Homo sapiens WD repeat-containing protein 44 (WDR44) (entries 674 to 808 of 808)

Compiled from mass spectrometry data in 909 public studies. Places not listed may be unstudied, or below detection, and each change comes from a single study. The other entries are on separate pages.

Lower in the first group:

  5 uM brequinar (24 h) vs DMSO [human PaTu-8988T pancreatic cancer cells]: 1.3x (n=3)
  chronic vs acute stimulation at day 8 [in vitro stimulated primary human T cells]: 2.7x (n=3)
  miR-141 overexpression vs scrambled control [human WPMY-1 prostate stromal cells]: 1.5x (n=3)

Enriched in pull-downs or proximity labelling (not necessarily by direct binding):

  mycBirA*-Rab11a vs mycBirA* alone [streptavidin pull-downs from human A2780 ovarian cancer cells expressing mycBirA*]: 7.7x (n=4)
  mycBirA*-Rab25 vs mycBirA* alone [streptavidin pull-downs from human A2780 ovarian cancer cells expressing mycBirA*]: 3.1x (n=4)
  BirA*-FLAG-HDLBP induced (doxycycline) vs uninduced, both with biotin [streptavidin pull-downs of biotinylated proteins from human HEK293 Flp-In T-REx cells carrying BirA*-FLAG-HDLBP]: quantified only in HDLBP BioID (n=2)
  nsp1-BioID2 pull-down vs BioID2-HA control pull-down [streptavidin pull-downs of biotinylated proteins from human HEK293 cells expressing BioID2 fusions]: quantified only in nsp1-BioID2 (n=2)
  APEX2-HspB2 with equimolar HspB3 vs APEX2-NLS control [streptavidin pull-downs of biotinylated proteins from human HEK293T cells]: 3.7x (n=2)
  IRE1α-TurboID vs V5-TurboID control, both with DMSO [streptavidin pull-downs of biotinylated proteins from human HMC-1.2 mast cell leukemia cells expressing IRE1α-TurboID vs streptavidin pull-downs of biotinylated proteins from human HMC-1.2 mast cell leukemia cells expressing V5-TurboID]: 4.7x (n=3)
  IRE1α-TurboID vs V5-TurboID control, both with tunicamycin [streptavidin pull-downs of biotinylated proteins from human HMC-1.2 mast cell leukemia cells expressing IRE1α-TurboID vs streptavidin pull-downs of biotinylated proteins from human HMC-1.2 mast cell leukemia cells expressing V5-TurboID]: 2.8x (n=3)
  IRE1β-TurboID vs V5-TurboID control, both with DMSO [streptavidin pull-downs of biotinylated proteins from human HMC-1.2 mast cell leukemia cells expressing IRE1β-TurboID vs streptavidin pull-downs of biotinylated proteins from human HMC-1.2 mast cell leukemia cells expressing V5-TurboID]: 3.8x (n=3)
  IRE1β-TurboID vs V5-TurboID control, both with tunicamycin [streptavidin pull-downs of biotinylated proteins from human HMC-1.2 mast cell leukemia cells expressing IRE1β-TurboID vs streptavidin pull-downs of biotinylated proteins from human HMC-1.2 mast cell leukemia cells expressing V5-TurboID]: 2.1x (n=3)
  Kv1.3-TurboID fusion pull-down vs non-TurboID control pull-down [streptavidin pull-downs of biotinylated proteins from human Jurkat T cells]: quantified only in Kv1.3-TurboID (n=3)

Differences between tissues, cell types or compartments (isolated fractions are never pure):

  primary adipocytes vs stromal vascular fraction [Homo sapiens]: 2.2x lower (n=7)
  isolated cerebral vessels vs bulk cortical tissue [cortical brain tissue of healthy adult humans]: 5.2x lower (n=4)
  fibroblasts vs iPSCs [Homo sapiens]: 1.6x higher (n=3)
  HCT116 vs HCT15 cells, both with BSA vehicle [Homo sapiens]: 1.9x higher (n=6)
  nuclear fraction vs cytoplasmic fraction [Homo sapiens HEK293F cells]: quantified only in cytoplasm input (n=4)
  microsomes vs cell lysate [human HEK293T cells expressing cleavable epitope-tagged REEP5]: 1.6x lower (n=3)
  microsomes vs cell lysate [human HEK293T cells expressing cleavable epitope-tagged SEC61b]: 1.7x lower (n=3)
  hepatic stellate cells vs hepatocytes [Homo sapiens]: 5.8x higher (n=3)
  HepG2 cells vs PH5CH hepatocytes [Homo sapiens]: 3.1x lower (n=3)
  neurites vs somata, wild-type ZNF804A [Homo sapiens iPSC-derived cortical neurons]: 2x higher (n=5)
  KURAMOCHI vs CAOV3 cells [Homo sapiens]: 1.8x lower (n=6)
  liver sinusoidal endothelial cells vs hepatocytes [Homo sapiens]: 8.8x higher (n=3)
  hSYN1::dTomato+ neurons vs SOX2::EGFP+ progenitors at day 40 [Homo sapiens]: 1.7x higher (n=3)
  hSYN1::dTomato+ neurons vs SOX2::EGFP+ progenitors at day 60 [Homo sapiens]: 1.5x higher (n=3)
  stroma vs tumor epithelium [Homo sapiens]: 1.6x higher (n=15)
  white matter vs cortex in control brain [laser-microdissected formalin-fixed post-mortem human brain tissue]: 2x higher (n=3)

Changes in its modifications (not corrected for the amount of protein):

  S126 phosphorylation (Q5JSH3): vvDD-IL2 vaccinia virus infection vs mock [human PANC-1 pancreatic carcinoma cells]: 3.4x higher (n=4)
  S162 phosphorylation (Q5JSH3): 30 min anti-IgM stimulation vs unstimulated, both with DMSO solvent [human BL-2 Burkitt lymphoma cells]: 1.5x lower (n=2)
  S162 phosphorylation (Q5JSH3): CRP-XL (10 µg/ml, 5 min) vs resting [washed blood platelets from healthy adult volunteers]: 2x lower (n=5)
  S162 phosphorylation (Q5JSH3): brigatinib (2.5 µM, 1 h) vs untreated [human OVCAR-8 ovarian cancer cells]: 1.5x lower (n=3)
  S162 phosphorylation (Q5JSH3): brigatinib (2.5 µM, 24 h) vs untreated [human OVCAR-8 ovarian cancer cells]: 1.6x lower (n=3)
  S162 phosphorylation (Q5JSH3): vvDD-IL2 vaccinia virus infection vs mock [human PANC-1 pancreatic carcinoma cells]: 1.4x lower (n=4)
  S162 phosphorylation (Q5JSH3): USP7 inhibitor (2 h) vs untreated [human retinal pigment epithelial cells]: 1.5x higher (n=3)
  S162 phosphorylation (Q5JSH3): USP7 inhibitor (4 h) vs untreated [human retinal pigment epithelial cells]: 1.3x higher (n=2)
  S162 phosphorylation (Q5JSH3): okadaic acid vs untreated [human retinal pigment epithelial cells]: 1.4x lower (n=3)
  S199 phosphorylation (Q5JSH3): 10% serum (10 min) vs untreated [human DLD-1 cells]: 37x lower (n=4)
  S262 phosphorylation (Q5JSH3): hypoxia and glucose deprivation vs normoxia and glucose-replete [human 5637 bladder cancer cells]: 2.1x higher (n=3)
  S262 phosphorylation (Q5JSH3): CRP-XL (10 µg/ml, 5 min) vs resting [washed blood platelets from healthy adult volunteers]: 1.8x higher (n=5)
  S262 phosphorylation (Q5JSH3): prostaglandin E2 vs untreated [human primary CD8+ T cells]: 2x higher (n=5)
  S262 phosphorylation (Q5JSH3): 10% serum (10 min) vs untreated [human DLD-1 cells]: 1.8x higher (n=4)
  S262 phosphorylation (Q5JSH3): 10% serum (10 min) vs untreated [human HaCaT cells]: 2.3x higher (n=4)
  S262 phosphorylation (Q5JSH3): cardiac progenitor cell EVs (30 min) vs PBS [human HMEC-1 microvascular endothelial cells]: 1.6x lower (n=3)
  S262 phosphorylation (Q5JSH3): calcium ionophore-derived EVs (30 min) vs PBS [human HMEC-1 microvascular endothelial cells]: 1.6x higher (n=3)
  S262 phosphorylation (Q5JSH3): activation for 6 h vs unstimulated [human Jurkat T cells]: 3.1x lower (n=3)
  S262 phosphorylation (Q5JSH3): tamoxifen-resistant (TAMR) vs parental, both serum-starved and unstimulated [human MCF7 breast cancer cells]: 4.2x higher (n=3)
  S262 phosphorylation (Q5JSH3): MRTX1257 (24 h) vs DMSO [human MIA PaCa-2 pancreatic cancer cells]: 1.6x higher (n=4)
  S262 phosphorylation (Q5JSH3): 10% serum (10 min) vs untreated [human ML-1 cells]: 2.2x higher (n=4)
  S262 phosphorylation (Q5JSH3): USP7 inhibitor (2 h) vs untreated [human retinal pigment epithelial cells]: 1.4x lower (n=3)
  S262 phosphorylation (Q5JSH3): USP7 inhibitor (4 h) vs untreated [human retinal pigment epithelial cells]: 1.5x lower (n=2)
  S262 phosphorylation (Q5JSH3): okadaic acid vs untreated [human retinal pigment epithelial cells]: 1.5x lower (n=3)
  S262 phosphorylation (Q5JSH3): differentiated adipocytes (solvent) vs preadipocytes [differentiated human SGBS adipocytes at day 12 vs human SGBS preadipocytes]: 2.6x higher (n=4)
  S262 phosphorylation (Q5JSH3): SCF (8 min) vs untreated [human skin-derived mast cells cultured from skin]: 2.5x higher (n=3)
  S262 phosphorylation (Q5JSH3): SCF (30 min) vs untreated [human skin-derived mast cells cultured from skin]: 1.8x higher (n=3)
  S262 phosphorylation (Q5JSH3): SCF (8 min) vs untreated [human skin-derived mast cells cultured from foreskin tissue]: 2.5x higher (n=3)
  S262 phosphorylation (Q5JSH3): SCF (30 min) vs untreated [human skin-derived mast cells cultured from foreskin tissue]: 1.8x higher (n=3)
  S27 phosphorylation (Q5JSH3): USP7 inhibitor (2 h) vs untreated [human retinal pigment epithelial cells]: 1.3x lower (n=3)
  S27 phosphorylation (Q5JSH3): USP7 inhibitor (4 h) vs untreated [human retinal pigment epithelial cells]: 1.5x lower (n=2)
  S27 phosphorylation (Q5JSH3): okadaic acid vs untreated [human retinal pigment epithelial cells]: 1.7x lower (n=3)
  S3 phosphorylation (Q5JSH3): carboplatin vs untreated, control siRNA [human 59M ovarian cancer cells]: 3.8x lower (n=4)
  S3 phosphorylation (Q5JSH3): CT45 siRNA vs control siRNA, untreated [human 59M ovarian cancer cells]: 2.8x lower (n=4)
  S342 phosphorylation (Q5JSH3): CRP-XL (10 µg/ml, 5 min) vs resting [washed blood platelets from healthy adult volunteers]: 1.5x lower (n=5)
  S342 phosphorylation (Q5JSH3): USP7 inhibitor (2 h) vs untreated [human retinal pigment epithelial cells]: 1.8x higher (n=3)
  S342 phosphorylation (Q5JSH3): USP7 inhibitor (4 h) vs untreated [human retinal pigment epithelial cells]: 2.2x higher (n=2)
  S344 phosphorylation (Q5JSH3): cisplatin for 24 h vs untreated, V5 control cells [human OVCAR5 ovarian cancer cells]: 1.9x lower (n=4)
  S344 phosphorylation (Q5JSH3): cisplatin for 24 h vs untreated, V5-CT45 cells [human OVCAR5 ovarian cancer cells]: 2.4x lower (n=4)
  S344 phosphorylation (Q5JSH3): USP7 inhibitor (2 h) vs untreated [human retinal pigment epithelial cells]: 1.4x higher (n=3)
  S344 phosphorylation (Q5JSH3): USP7 inhibitor (4 h) vs untreated [human retinal pigment epithelial cells]: 1.3x higher (n=2)
  S344 phosphorylation (Q5JSH3): SCF (8 min) vs untreated [human skin-derived mast cells cultured from foreskin tissue]: 4x lower (n=3)
  S344 phosphorylation (Q5JSH3): 8 days vs 0 min of differentiation [human pluripotent stem cells differentiating into cerebral organoids]: 1.3x lower (n=4)
  S403 phosphorylation (Q5JSH3): activation for 6 h vs unstimulated [human Jurkat T cells]: 2.8x lower (n=3)
  S403 phosphorylation (Q5JSH3): okadaic acid vs untreated [human retinal pigment epithelial cells]: 1.4x lower (n=3)
  S403 phosphorylation (Q5JSH3): lipid-tethered Siglec-9 glycopolypeptide vs vehicle, both with LPS for 5 min [CMAS knockout THP-1 macrophages stimulated with LPS]: 1.5x lower (n=3)
  S471 and/or S472 phosphorylation (Q5JSH3): 2 µM rosiglitazone vs solvent control [differentiated human SGBS adipocytes at day 12]: quantified only in solvent (n=4)
  S50 phosphorylation (Q5JSH3): CT45 siRNA vs control siRNA, carboplatin [human 59M ovarian cancer cells]: 1.7x lower (n=4)
  S50 phosphorylation (Q5JSH3): RICTOR shRNA vs scrambled shRNA, both not irradiated [human ACHN kidney cancer cells with RICTOR shRNA vs human ACHN kidney cancer cells with scrambled shRNA]: 1.8x lower (n=4)
  S50 phosphorylation (Q5JSH3): cisplatin for 24 h vs untreated, V5-CT45 cells [human OVCAR5 ovarian cancer cells]: 2.6x lower (n=4)
  S50 phosphorylation (Q5JSH3): DYRK1B-SFB overexpression (doxycycline, 36 h) vs DYRK1B control line [human RPE1 epithelial cells]: 1.3x higher (n=2)
  S50 phosphorylation (Q5JSH3): kinase-dead DYRK1A(K188R)-SFB vs wild-type DYRK1A-SFB overexpression [human RPE-1 retinal pigment epithelial cells]: 1.4x lower (n=4)
  S50 phosphorylation (Q5JSH3): 4 days vs 0 min of differentiation [human pluripotent stem cells differentiating into cerebral organoids]: 1.3x lower (n=4)
  S50 phosphorylation (Q5JSH3): lipid-tethered Siglec-9 glycopolypeptide vs vehicle, both with LPS for 5 min [CMAS knockout THP-1 macrophages stimulated with LPS]: 1.4x higher (n=3)
  S561 phosphorylation (Q5JSH3): hypoxia and glucose deprivation vs normoxia and glucose-replete [human 5637 bladder cancer cells]: 1.6x higher (n=3)
  S561 phosphorylation (Q5JSH3): CRP-XL (10 µg/ml, 5 min) vs resting [washed blood platelets from healthy adult volunteers]: 1.3x lower (n=5)
  S561 phosphorylation (Q5JSH3): advanced heart failure vs non-failing control [left ventricle myocardium of adult humans]: 1.6x higher (n=8)
  S561 phosphorylation (Q5JSH3): tamoxifen-resistant (TAMR) vs parental, both serum-starved and unstimulated [human MCF7 breast cancer cells]: 13x lower (n=3)
  S561 phosphorylation (Q5JSH3): 2 µM rosiglitazone vs solvent control [differentiated human SGBS adipocytes at day 12]: 1.9x higher (n=4)
  S561 phosphorylation (Q5JSH3): 1 day vs 0 min of differentiation [human pluripotent stem cells differentiating into cerebral organoids]: 1.6x lower (n=4)
  S561 phosphorylation (Q5JSH3): 4 days vs 0 min of differentiation [human pluripotent stem cells differentiating into cerebral organoids]: 2.2x lower (n=4)
  S561 phosphorylation (Q5JSH3): 8 days vs 0 min of differentiation [human pluripotent stem cells differentiating into cerebral organoids]: 1.8x lower (n=4)
  S561 phosphorylation (Q5JSH3): hypoxia and glucose deprivation vs normoxia and glucose-replete [human T24 bladder cancer cells]: 2.4x higher (n=3)
  S563 phosphorylation (Q5JSH3): CRP-XL (10 µg/ml, 5 min) vs resting [washed blood platelets from healthy adult volunteers]: 1.4x lower (n=5)
  S565 phosphorylation (Q5JSH3): DYRK1B-SFB overexpression (doxycycline, 36 h) vs DYRK1B control line [human RPE1 epithelial cells]: 1.7x higher (n=2)
  S574 phosphorylation (Q5JSH3): vvDD-IL2 vaccinia virus infection vs mock [human PANC-1 pancreatic carcinoma cells]: 1.6x lower (n=4)
  S582 phosphorylation (Q5JSH3): 2 µM rosiglitazone vs solvent control [differentiated human SGBS adipocytes at day 12]: quantified only in rosiglitazone (n=4)
  S96 phosphorylation (Q5JSH3): Salmonella infection (30 min) vs uninfected [human HCT116 cells]: 1.5x higher (n=3)
  S96 phosphorylation (Q5JSH3): glucagon vs vehicle [human hepatocellular carcinoma cells, phosphopeptide-enriched]: 2x lower (n=4)
  S96 phosphorylation (Q5JSH3): activation for 18 h vs unstimulated [human Jurkat T cells]: 1.6x higher (n=3)
  S96 phosphorylation (Q5JSH3): cisplatin for 24 h vs untreated, V5 control cells [human OVCAR5 ovarian cancer cells]: 1.7x lower (n=4)
  S96 phosphorylation (Q5JSH3): vvDD-IL2 vaccinia virus infection vs mock [human PANC-1 pancreatic carcinoma cells]: 1.4x lower (n=4)
  S96 phosphorylation (Q5JSH3): DYRK1A(WT)-SFB overexpression vs parental [human RPE-1 retinal pigment epithelial cells]: 1.4x lower (n=4)
  S96 phosphorylation (Q5JSH3): kinase-dead DYRK1A(K188R)-SFB vs wild-type DYRK1A-SFB overexpression [human RPE-1 retinal pigment epithelial cells]: 1.4x higher (n=4)
  S96 phosphorylation (Q5JSH3): 2 µM rosiglitazone vs solvent control [differentiated human SGBS adipocytes at day 12]: 7.1x lower (n=4)
  S96 phosphorylation (Q5JSH3): differentiated adipocytes (solvent) vs preadipocytes [differentiated human SGBS adipocytes at day 12 vs human SGBS preadipocytes]: 2.9x higher (n=4)
  S96 phosphorylation (Q5JSH3): SCF (30 min) vs untreated [human skin-derived mast cells cultured from skin]: 1.5x higher (n=3)
  S96 phosphorylation (Q5JSH3): SCF (30 min) vs untreated [human skin-derived mast cells cultured from foreskin tissue]: 1.5x higher (n=3)
  S96 phosphorylation (Q5JSH3): 4 days vs 0 min of differentiation [human pluripotent stem cells differentiating into cerebral organoids]: 1.5x lower (n=4)
  S96 phosphorylation (Q5JSH3): 8 days vs 0 min of differentiation [human pluripotent stem cells differentiating into cerebral organoids]: 1.3x lower (n=4)
  S96 phosphorylation (Q5JSH3): LB-100 (4 µM, 12 h) vs untreated [human SW-480 colorectal adenocarcinoma cells]: 1.5x higher (n=4)
  S96 phosphorylation (Q5JSH3): hypoxia and glucose deprivation vs normoxia and glucose-replete [human T24 bladder cancer cells]: 2.4x lower (n=3)
  S96 phosphorylation (Q5JSH3): 10 µM L41 (72 h) vs untreated [human U251 glioblastoma cells]: 1.5x higher (n=4)
  T158 phosphorylation (Q5JSH3): CRP-XL (10 µg/ml, 5 min) vs resting [washed blood platelets from healthy adult volunteers]: 1.4x lower (n=5)
  T160 phosphorylation (Q5JSH3): CRP-XL (10 µg/ml, 5 min) vs resting [washed blood platelets from healthy adult volunteers]: 1.4x lower (n=5)
  T163 phosphorylation (Q5JSH3): CRP-XL (10 µg/ml, 5 min) vs resting [washed blood platelets from healthy adult volunteers]: 1.3x lower (n=5)
  T219 phosphorylation (Q5JSH3): 30 min anti-IgM stimulation vs unstimulated, both with DMSO solvent [human BL-2 Burkitt lymphoma cells]: 1.6x lower (n=2)
  T219 phosphorylation (Q5JSH3): CRP-XL (10 µg/ml, 5 min) vs resting [washed blood platelets from healthy adult volunteers]: 1.4x lower (n=5)
  T219 phosphorylation (Q5JSH3): 10% serum (10 min) vs untreated [human cardiac myocytes (HCM) in culture]: 2.2x lower (n=4)
  T219 phosphorylation (Q5JSH3): MRTX1257 (24 h) vs DMSO [human NCI-H358 lung cancer cells]: 1.3x higher (n=4)
  T219 phosphorylation (Q5JSH3): 10% serum (10 min) vs untreated [human HaCaT cells]: 2.4x lower (n=4)
  T219 phosphorylation (Q5JSH3): DYRK1B-SFB overexpression (doxycycline, 36 h) vs DYRK1B control line [human RPE1 epithelial cells]: 2x higher (n=2)
  T219 phosphorylation (Q5JSH3): 2 µM rosiglitazone vs solvent control [differentiated human SGBS adipocytes at day 12]: 2.1x lower (n=4)
  T219 phosphorylation (Q5JSH3): differentiated adipocytes (solvent) vs preadipocytes [differentiated human SGBS adipocytes at day 12 vs human SGBS preadipocytes]: 1.6x higher (n=4)
  T219 phosphorylation (Q5JSH3): SCF (8 min) vs untreated [human skin-derived mast cells cultured from skin]: 2x lower (n=3)
  T219 phosphorylation (Q5JSH3): SCF (30 min) vs untreated [human skin-derived mast cells cultured from skin]: 3x lower (n=3)
  T219 phosphorylation (Q5JSH3): SCF (8 min) vs untreated [human skin-derived mast cells cultured from foreskin tissue]: 2x lower (n=3)
  T219 phosphorylation (Q5JSH3): SCF (30 min) vs untreated [human skin-derived mast cells cultured from foreskin tissue]: 3x lower (n=3)
  T219 phosphorylation (Q5JSH3): LB-100 (4 µM, 12 h) vs untreated [human SW-480 colorectal adenocarcinoma cells]: 1.7x higher (n=4)
  T219 phosphorylation (Q5JSH3): MRTX1257 (72 h) vs DMSO [human SW837 colorectal cancer cells]: 1.5x higher (n=4)
  T271 phosphorylation (Q5JSH3): 10% serum (10 min) vs untreated [human BT-474 cells]: 2.2x higher (n=4)
  T271 phosphorylation (Q5JSH3): 10% serum (10 min) vs untreated [human cardiac myocytes (HCM) in culture]: 2.1x lower (n=4)
  T271 phosphorylation (Q5JSH3): Salmonella infection (30 min) vs uninfected [human HCT116 cells]: 4x higher (n=3)
  T271 phosphorylation (Q5JSH3): Salmonella infection (2 h) vs uninfected [human HCT116 cells]: 3.9x higher (n=3)
  T349 phosphorylation (Q5JSH3): 2 µM rosiglitazone vs solvent control [differentiated human SGBS adipocytes at day 12]: 2x higher (n=4)
  T94 phosphorylation (Q5JSH3): okadaic acid vs untreated [human retinal pigment epithelial cells]: 1.5x higher (n=3)